## Felis catus ENTH domain-containing protein (CLINT1) [A0ABI7WVI9]

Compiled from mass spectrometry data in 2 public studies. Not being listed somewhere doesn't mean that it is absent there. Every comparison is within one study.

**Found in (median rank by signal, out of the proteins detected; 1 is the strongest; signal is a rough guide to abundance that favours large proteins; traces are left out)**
renal cortex  no. 810 of 2600 (1 study)
renal medulla  no. 820 of 2400 (1 study)
oocytes  no. 1200 of 3200 (1 study)